**Effect of inosine on polar metabolites of mouse MEL erythroleukemia cells in folate-replete medium**

Mouse erythroleukemia (MEL) cells in RPMI with 2,000 nM folic acid were given 100 µM inosine or vehicle, and polar metabolites were measured by targeted HILIC LC-MS. Inosine is cleaved by purine nucleoside phosphorylase to hypoxanthine and ribose 1-phosphate. Hypoxanthine can then be salvaged to IMP by HPRT, a reaction that consumes PRPP, or oxidized to xanthine.

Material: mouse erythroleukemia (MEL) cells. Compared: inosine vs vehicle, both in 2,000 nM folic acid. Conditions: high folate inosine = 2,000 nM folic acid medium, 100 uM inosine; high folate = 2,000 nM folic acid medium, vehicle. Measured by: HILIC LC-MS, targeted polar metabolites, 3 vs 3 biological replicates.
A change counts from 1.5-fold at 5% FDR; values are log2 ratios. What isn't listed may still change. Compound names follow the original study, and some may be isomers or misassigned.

Of 90 compounds compared, 14 were higher and 14 lower in “high folate inosine” than in “high folate”.

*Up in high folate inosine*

| molecule | log2 fold change |
| --- | --- |
| Hypoxanthine | +5.8 |
| Xanthine | +3.1 |
| Nicotinamide | +1.9 |
| Glycerol 3-phosphate | +1.4 |
| Malonyl-CoA | +1.4 |
| Sedoheptulose 7-phosphate | +1.3 |
| CAR 2:0 | +1.2 |
| Xanthosine | +1.1 |
| Dihydroxyacetone phosphate | +1.1 |
| Fructose 6-phosphate or Glucose 1-phosphate | +0.9 |
| Fructose 1,6-bisphosphate | +0.8 |
| Glycine | +0.7 |
| N-Acetylmethionine | +0.6 |
| Serine | +0.6 |

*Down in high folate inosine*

| name | log2 fold change |
| --- | --- |
| PRPP | -3.1 |
| Ribose 1-phosphate | -1.6 |
| UTP | -1.5 |
| CTP | -1.4 |
| CAR 3:0 | -1.4 |
| CAR 5:0 | -1.4 |
| dCTP | -1.3 |
| UDP | -1.1 |
| Lysine | -1.0 |
| Argininosuccinic acid | -0.9 |
| Alanine | -0.8 |
| Erythrose 4-phosphate | -0.6 |
| Malic acid | -0.6 |

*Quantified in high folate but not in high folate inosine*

| name | replicates detected |
| --- | --- |
| Glycineamide ribonucleotide | 3/3 |

Hypoxanthine and xanthine rise strongly while PRPP falls, consistent with inosine being broken down and salvaged. Glycineamide ribonucleotide, an early intermediate of de novo purine synthesis, was not detected with inosine, as expected if salvaged purines feed back to inhibit the pathway. Pyrimidine nucleotides (UTP, CTP, UDP, dCTP) fall, while sugar phosphates such as sedoheptulose 7-phosphate and fructose 1,6-bisphosphate rise.